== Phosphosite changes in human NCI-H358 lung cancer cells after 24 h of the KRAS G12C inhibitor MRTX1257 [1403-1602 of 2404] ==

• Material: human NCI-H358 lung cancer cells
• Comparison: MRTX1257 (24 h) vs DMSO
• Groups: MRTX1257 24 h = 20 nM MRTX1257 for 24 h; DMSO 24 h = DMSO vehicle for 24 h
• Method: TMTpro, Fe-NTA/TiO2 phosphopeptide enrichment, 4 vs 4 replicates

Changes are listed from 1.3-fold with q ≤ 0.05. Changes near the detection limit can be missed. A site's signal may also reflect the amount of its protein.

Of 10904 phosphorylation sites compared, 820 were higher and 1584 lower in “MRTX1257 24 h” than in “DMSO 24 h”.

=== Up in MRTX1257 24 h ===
• RBM25 S677, RNA-binding protein 25 [P49756] | 1.3-fold
• TRAPPC14 S495, Trafficking protein particle complex subunit 14 [Q8WVR3] | 1.3-fold
• BCKDHA S347, 2-oxoisovalerate dehydrogenase subunit alpha, mitochondrial [P12694] | 1.3-fold
• ARHGEF17 S383, Rho guanine nucleotide exchange factor 17 [Q96PE2] | 1.3-fold
• MYCBP2 S2812, E3 ubiquitin-protein ligase MYCBP2 [O75592] | 1.3-fold
• NEK1 S1052, Serine/threonine-protein kinase Nek1 [Q96PY6] | 1.3-fold
• TP53BP1 S1759, TP53-binding protein 1 [Q12888] | 1.3-fold
• DCLK1 S172, Serine/threonine-protein kinase DCLK1 [O15075] | 1.3-fold
• HTATSF1 S702, 17S U2 SnRNP complex component HTATSF1 [O43719] | 1.3-fold
• MAST2 S1381, Microtubule-associated serine/threonine-protein kinase 2 [Q6P0Q8] | 1.3-fold
• PCDH1 S973, Protocadherin-1 [Q08174] | 1.3-fold
• TPRN S418, Taperin [Q4KMQ1] | 1.3-fold
• SPAST S268, Spastin [Q9UBP0] | 1.3-fold
• SOX2 S37, Transcription factor SOX-2 [P48431] | 1.3-fold
• VPS9D1 S116, VPS9 domain-containing protein 1 [Q9Y2B5] | 1.3-fold
• HYCC2 S398, Hyccin 2 [Q8IXS8] | 1.3-fold
• LMNA S277, Prelamin-A/C [P02545] | 1.3-fold
• NCOA2 S736, Nuclear receptor coactivator 2 [Q15596] | 1.3-fold
• MTHFR T34, Methylenetetrahydrofolate reductase (NADPH) [P42898] | 1.3-fold
• JUP S182, Junction plakoglobin [P14923] | 1.3-fold
• PML S403, Protein PML [P29590] | 1.3-fold
• PRPF40A S888, Pre-mRNA-processing factor 40 homolog A [O75400] | 1.3-fold
• CAST S373, Calpastatin [P20810] | 1.3-fold
• SDCBP S6, Syntenin-1 [O00560] | 1.3-fold
• PPP1R12A S445, Protein phosphatase 1 regulatory subunit 12A [O14974] | 1.3-fold
• GATAD2A T49, Transcriptional repressor p66-alpha [Q86YP4] | 1.3-fold
• BPTF T739, Nucleosome-remodeling factor subunit BPTF [Q12830] | 1.3-fold
• ZC3H18 S95, Zinc finger CCCH domain-containing protein 18 [Q86VM9] | 1.3-fold
• AKAP8L S283, A-kinase anchor protein 8-like [Q9ULX6] | 1.3-fold
• TRMT1 S625, tRNA (guanine(26)-N(2))-dimethyltransferase [Q9NXH9] | 1.3-fold
• NCOA3 S551, Nuclear receptor coactivator 3 [Q9Y6Q9] | 1.3-fold
• MAP3K7 S459, Mitogen-activated protein kinase kinase kinase 7 [O43318] | 1.3-fold
• PPIP5K2 S1006, Inositol hexakisphosphate and diphosphoinositol-pentakisphosphate kinase 2 [O43314] | 1.3-fold
• PCDH7 S974, Protocadherin-7 [O60245] | 1.3-fold
• PML S504, Protein PML [P29590] | 1.3-fold
• SEH1L S259, Nucleoporin SEH1 [Q96EE3] | 1.3-fold
• PI4K2A S47, Phosphatidylinositol 4-kinase type 2-alpha [Q9BTU6] | 1.3-fold
• KHNYN S10, Protein KHNYN [O15037] | 1.3-fold
• ISCU S14, Iron-sulfur cluster assembly enzyme ISCU [Q9H1K1] | 1.3-fold
• ADARB1 S26, Double-stranded RNA-specific editase 1 [P78563] | 1.3-fold
• TMEM209 S98, Transmembrane protein 209 [Q96SK2] | 1.3-fold
• TP53BP1 S265, TP53-binding protein 1 [Q12888] | 1.3-fold
• NCOA6 T1878, Nuclear receptor coactivator 6 [Q14686] | 1.3-fold
• TRIM2 S440, Tripartite motif-containing protein 2 [Q9C040] | 1.3-fold
• SH3KBP1 S587, SH3 domain-containing kinase-binding protein 1 [Q96B97] | 1.3-fold
• PPP1R12C S453, Protein phosphatase 1 regulatory subunit 12C [Q9BZL4] | 1.3-fold
• WASHC2C S539, WASH complex subunit 2C [Q9Y4E1] | 1.3-fold
• NOS3 S114, Nitric oxide synthase 3 [P29474] | 1.3-fold
• FBXW9 S18, F-box/WD repeat-containing protein 9 [Q5XUX1] | 1.3-fold
• DLGAP4 S716, Disks large-associated protein 4 [Q9Y2H0] | 1.3-fold
• PHF3 S283, PHD finger protein 3 [Q92576] | 1.3-fold
• CIC S2154, Protein capicua homolog [Q96RK0] | 1.3-fold
• KMT2D S3620, Histone-lysine N-methyltransferase 2D [O14686] | 1.3-fold
• SSH3 S653, Protein phosphatase Slingshot homolog 3 [Q8TE77] | 1.3-fold
• ARHGAP12 S165, Rho GTPase-activating protein 12 [Q8IWW6] | 1.3-fold
• ETV6 S213, Transcription factor ETV6 [P41212] | 1.3-fold
• AKAP6 S481, A-kinase anchor protein 6 [Q13023] | 1.3-fold
• FHIP1B S582, FHF complex subunit HOOK-interacting protein 1B [Q8N612] | 1.3-fold
• MAP1S S731, Microtubule-associated protein 1S [Q66K74] | 1.3-fold
• CSTF2 S524, Cleavage stimulation factor subunit 2 [P33240] | 1.3-fold
• SLC26A5 T605, Prestin [P58743] | 1.3-fold
• NCOR1 S2184, Nuclear receptor corepressor 1 [O75376] | 1.3-fold
• SLTM S344, SAFB-like transcription modulator [Q9NWH9] | 1.3-fold
• IRS1 S531, Insulin receptor substrate 1 [P35568] | 1.3-fold
• TP53BP1 S1114, TP53-binding protein 1 [Q12888] | 1.3-fold
• CASK S582, Peripheral plasma membrane protein CASK [O14936] | 1.3-fold
• NCOR1 S1533, Nuclear receptor corepressor 1 [O75376] | 1.3-fold
• DCP1A S523, mRNA-decapping enzyme 1A [Q9NPI6] | 1.3-fold
• SRRM2 S351, Serine/arginine repetitive matrix protein 2 [Q9UQ35] | 1.3-fold
• MED13 T474, Mediator of RNA polymerase II transcription subunit 13 [Q9UHV7] | 1.3-fold
• RALBP1 S62, RalA-binding protein 1 [Q15311] | 1.3-fold
• TOR1AIP1 S157, Torsin-1A-interacting protein 1 [Q5JTV8] | 1.3-fold
• SRRM1 S653, Serine/arginine repetitive matrix protein 1 [Q8IYB3] | 1.3-fold
• SRRM1 S713, Serine/arginine repetitive matrix protein 1 [Q8IYB3] | 1.3-fold
• UBN2 S584, Ubinuclein-2 [Q6ZU65] | 1.3-fold
• SYNPO S685, Synaptopodin [Q8N3V7] | 1.3-fold
• BRD7 S279, Bromodomain-containing protein 7 [Q9NPI1] | 1.3-fold
• THRAP3 S243, Thyroid hormone receptor-associated protein 3 [Q9Y2W1] | 1.3-fold
• SUDS3 S45, Sin3 histone deacetylase corepressor complex component SDS3 [Q9H7L9] | 1.3-fold
• MPRIP S671, Myosin phosphatase Rho-interacting protein [Q6WCQ1] | 1.3-fold
• TRIM2 S424, Tripartite motif-containing protein 2 [Q9C040] | 1.3-fold
• ERCC5 S526, DNA excision repair protein ERCC-5 [P28715] | 1.3-fold
• DAB2IP S978, Disabled homolog 2-interacting protein [Q5VWQ8] | 1.3-fold
• PNN S100, Pinin [Q9H307] | 1.3-fold
• CCAR2 T484, Cell cycle and apoptosis regulator protein 2 [Q8N163] | 1.3-fold
• RAB11FIP1 S202, Rab11 family-interacting protein 1 [Q6WKZ4] | 1.3-fold
• TRIM2 T371, Tripartite motif-containing protein 2 [Q9C040] | 1.3-fold
• SHROOM3 S910, Protein Shroom3 [Q8TF72] | 1.3-fold
• MAP2 S1324, Microtubule-associated protein 2 [P11137] | 1.3-fold
• NFIC S339, Nuclear factor 1 C-type [P08651] | 1.3-fold
• C2CD5 T314, C2 domain-containing protein 5 [Q86YS7] | 1.3-fold
• RCC1 S11, Regulator of chromosome condensation [P18754] | 1.3-fold
• ACIN1 S838, Apoptotic chromatin condensation inducer in the nucleus [Q9UKV3] | 1.3-fold
• RAI1 S892, Retinoic acid-induced protein 1 [Q7Z5J4] | 1.3-fold
• CTNND1 T310, Catenin delta-1 [O60716] | 1.3-fold
• RBM14 T572, RNA-binding protein 14 [Q96PK6] | 1.3-fold
• TANC2 S294, Protein TANC2 [Q9HCD6] | 1.3-fold
• THRAP3 S248, Thyroid hormone receptor-associated protein 3 [Q9Y2W1] | 1.3-fold
• RPRD2 S438, Regulation of nuclear pre-mRNA domain-containing protein 2 [Q5VT52] | 1.3-fold
• ACIN1 T326, Apoptotic chromatin condensation inducer in the nucleus [Q9UKV3] | 1.3-fold

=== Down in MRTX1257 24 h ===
• CHD4 S277, Chromodomain-helicase-DNA-binding protein 4 [Q14839] | 1.7-fold
• IRS2 S620, Insulin receptor substrate 2 [Q9Y4H2] | 1.7-fold
• LMNA S414, Prelamin-A/C [P02545] | 1.7-fold
• SCAPER S533, S phase cyclin A-associated protein in the endoplasmic reticulum [Q9BY12] | 1.7-fold
• MEA1 S181, Male-enhanced antigen 1 [Q16626] | 1.7-fold
• INCENP S218, Inner centromere protein [Q9NQS7] | 1.7-fold
• TICRR S938, Treslin [Q7Z2Z1] | 1.7-fold
• NCAPH S28, Condensin complex subunit 2 [Q15003] | 1.7-fold
• CHAMP1 S416, Chromosome alignment-maintaining phosphoprotein 1 [Q96JM3] | 1.7-fold
• KRTCAP2 T124, Dolichyl-diphosphooligosaccharide--protein glycosyltransferase subunit KCP2 [Q8N6L1] | 1.7-fold
• CRYBG2 S508, Beta/gamma crystallin domain-containing protein 2 [Q8N1P7] | 1.7-fold
• DSN1 S58, Kinetochore-associated protein DSN1 homolog [Q9H410] | 1.7-fold
• CDCA3 S94, Cell division cycle-associated protein 3 [Q99618] | 1.7-fold
• CHAMP1 S405, Chromosome alignment-maintaining phosphoprotein 1 [Q96JM3] | 1.7-fold
• CDK5RAP2 S1074, CDK5 regulatory subunit-associated protein 2 [Q96SN8] | 1.7-fold
• MYC S176, Myc proto-oncogene protein [P01106] | 1.7-fold
• NIPBL S350, Nipped-B-like protein [Q6KC79] | 1.7-fold
• CDCA3 S87, Cell division cycle-associated protein 3 [Q99618] | 1.7-fold
• SENP7 S11, Sentrin-specific protease 7 [Q9BQF6] | 1.7-fold
• NHERF1 S2, Na(+)/H(+) exchange regulatory cofactor NHE-RF1 [O14745] | 1.7-fold
• UCK1 S253, Uridine-cytidine kinase 1 [Q9HA47] | 1.7-fold
• PALM2AKAP2 S1009, PALM2-AKAP2 fusion protein [Q9Y2D5] | 1.7-fold
• JAG1 S1210, Protein jagged-1 [P78504] | 1.7-fold
• CHAF1A T259, Chromatin assembly factor 1 subunit A [Q13111] | 1.7-fold
• SRCAP S3148, Helicase SRCAP [Q6ZRS2] | 1.7-fold
• RRP1 S383, Ribosomal RNA processing protein 1 homolog A [P56182] | 1.7-fold
• N4BP1 S290, NEDD4-binding protein 1 [O75113] | 1.7-fold
• INCENP S275, Inner centromere protein [Q9NQS7] | 1.7-fold
• CHAF1B S410, Chromatin assembly factor 1 subunit B [Q13112] | 1.7-fold
• PALM2AKAP2 S951, PALM2-AKAP2 fusion protein [Q9Y2D5] | 1.7-fold
• AFAP1 S264, Actin filament-associated protein 1 [Q8N556] | 1.7-fold
• AMMECR1 S16, Nuclear protein AMMECR1 [Q9Y4X0] | 1.7-fold
• SCAPER S899, S phase cyclin A-associated protein in the endoplasmic reticulum [Q9BY12] | 1.7-fold
• ATAD2B S318, ATPase family AAA domain-containing protein 2B [Q9ULI0] | 1.7-fold
• IRS2 S973, Insulin receptor substrate 2 [Q9Y4H2] | 1.7-fold
• EHMT2 S237, Histone-lysine N-methyltransferase EHMT2 [Q96KQ7] | 1.7-fold
• RBM15B S552, Putative RNA-binding protein 15B [Q8NDT2] | 1.7-fold
• USP15 S233, Ubiquitin carboxyl-terminal hydrolase 15 [Q9Y4E8] | 1.7-fold
• GPS1 T479, COP9 signalosome complex subunit 1 [Q13098] | 1.7-fold
• UFL1 S790, E3 UFM1-protein ligase 1 [O94874] | 1.7-fold
• SOX13 S386, Transcription factor SOX-13 [Q9UN79] | 1.7-fold
• RBL2 S672, Retinoblastoma-like protein 2 [Q08999] | 1.7-fold
• CEP170 S971, Centrosomal protein of 170 kDa [Q5SW79] | 1.7-fold
• GPATCH8 S1107, G patch domain-containing protein 8 [Q9UKJ3] | 1.7-fold
• MAP7D1 S410, MAP7 domain-containing protein 1 [Q3KQU3] | 1.7-fold
• EIF3A S584, Eukaryotic translation initiation factor 3 subunit A [Q14152] | 1.7-fold
• SLC20A2 S268, Sodium-dependent phosphate transporter 2 [Q08357] | 1.7-fold
• MTA2 T534, Metastasis-associated protein MTA2 [O94776] | 1.7-fold
• CDC25B S353, M-phase inducer phosphatase 2 [P30305] | 1.7-fold
• CGNL1 T513, Cingulin-like protein 1 [Q0VF96] | 1.7-fold
• IRS1 S1078, Insulin receptor substrate 1 [P35568] | 1.7-fold
• RPS6KB2 S417, Ribosomal protein S6 kinase beta-2 [Q9UBS0] | 1.7-fold
• SHPRH S530, E3 ubiquitin-protein ligase SHPRH [Q149N8] | 1.7-fold
• SIPA1L1 S1270, Signal-induced proliferation-associated 1-like protein 1 [O43166] | 1.7-fold
• MUTYH S512, Adenine DNA glycosylase [Q9UIF7] | 1.7-fold
• RB1 S249, Retinoblastoma-associated protein [P06400] | 1.7-fold
• UNG T60, Uracil-DNA glycosylase [P13051] | 1.7-fold
• NOP2 S58, 28S rRNA (cytosine(4447)-C(5))-methyltransferase [P46087] | 1.7-fold
• NUP153 S614, Nuclear pore complex protein Nup153 [P49790] | 1.7-fold
• CEP170B S518, Centrosomal protein of 170 kDa protein B [Q9Y4F5] | 1.7-fold
• LMNA T409, Prelamin-A/C [P02545] | 1.7-fold
• AKAP12 S627, A-kinase anchor protein 12 [Q02952] | 1.7-fold
• ZNF217 T568, Zinc finger protein 217 [O75362] | 1.7-fold
• RBM26 S164, RNA-binding protein 26 [Q5T8P6] | 1.7-fold
• RECQL5 S727, ATP-dependent DNA helicase Q5 [O94762] | 1.7-fold
• CDC42EP3 S100, Cdc42 effector protein 3 [Q9UKI2] | 1.7-fold
• MAPK3 Y204, Mitogen-activated protein kinase 3 [P27361] | 1.7-fold
• RAPH1 S1012, Ras-associated and pleckstrin homology domains-containing protein 1 [Q70E73] | 1.7-fold
• SGO1 S256, Shugoshin 1 [Q5FBB7] | 1.7-fold
• NF1 S2597, Neurofibromin [P21359] | 1.7-fold
• CLASP1 S646, CLIP-associating protein 1 [Q7Z460] | 1.7-fold
• TCF20 S1792, Transcription factor 20 [Q9UGU0] | 1.7-fold
• PAK1IP1 S320, p21-activated protein kinase-interacting protein 1 [Q9NWT1] | 1.7-fold
• ZFC3H1 S352, Zinc finger C3H1 domain-containing protein [O60293] | 1.7-fold
• STX1A S14, Syntaxin-1A [Q16623] | 1.7-fold
• LRCH3 S419, DISP complex protein LRCH3 [Q96II8] | 1.7-fold
• OSBPL8 T54, Oxysterol-binding protein-related protein 8 [Q9BZF1] | 1.7-fold
• CGNL1 S414, Cingulin-like protein 1 [Q0VF96] | 1.7-fold
• CHAF1B T433, Chromatin assembly factor 1 subunit B [Q13112] | 1.7-fold
• KIAA1217 S1568, Sickle tail protein homolog [Q5T5P2] | 1.7-fold
• PKMYT1 T455, Membrane-associated tyrosine- and threonine-specific cdc2-inhibitory kinase [Q99640] | 1.7-fold
• LHX1 S162, LIM/homeobox protein Lhx1 [P48742] | 1.6-fold
• BORA S137, Protein aurora borealis [Q6PGQ7] | 1.6-fold
• CRYBG3 S1280, Very large A-kinase anchor protein [Q68DQ2] | 1.6-fold
• PLEKHG3 S827, Pleckstrin homology domain-containing family G member 3 [A1L390] | 1.6-fold
• SLC4A1AP S28, Kanadaptin [Q9BWU0] | 1.6-fold
• ANKLE2 S528, Ankyrin repeat and LEM domain-containing protein 2 [Q86XL3] | 1.6-fold
• CDCA3 S68, Cell division cycle-associated protein 3 [Q99618] | 1.6-fold
• LAD1 S38, Ladinin-1 [O00515] | 1.6-fold
• ZNF395 S451, Zinc finger protein 395 [Q9H8N7] | 1.6-fold
• FOXK2 S398, Forkhead box protein K2 [Q01167] | 1.6-fold
• NELFA T277, Negative elongation factor A [Q9H3P2] | 1.6-fold
• TOP2A S1106, DNA topoisomerase 2-alpha [P11388] | 1.6-fold
• RRP1B S513, Ribosomal RNA processing protein 1 homolog B [Q14684] | 1.6-fold
• MRTFA S511, Myocardin-related transcription factor A [Q969V6] | 1.6-fold
• ZNF638 T1851, Zinc finger protein 638 [Q14966] | 1.6-fold
• LARP4 S722, La-related protein 4 [Q71RC2] | 1.6-fold
• HSH2D S194, Hematopoietic SH2 domain-containing protein [Q96JZ2] | 1.6-fold
• ACLY S457, ATP-citrate synthase [P53396] | 1.6-fold
• RB1 S37, Retinoblastoma-associated protein [P06400] | 1.6-fold